NEK6 (Serine/threonine-protein kinase Nek6), Sus scrofa [A2BD05]

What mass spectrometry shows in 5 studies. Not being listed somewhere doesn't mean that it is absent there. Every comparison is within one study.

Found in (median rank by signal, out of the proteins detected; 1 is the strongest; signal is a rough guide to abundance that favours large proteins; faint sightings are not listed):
  heart left ventricle [#1200 of 3500 (1 study)]
  cecum [#2300 of 3500 (1 study)]
  liver [#3000 of 5600 (1 study)]
  right ventricle [#3100 of 5000 (1 study)]
  left ventricle [#3400 of 5000 (1 study)]
  pancreatic ductal organoids [#4400 of 8300 (1 study)]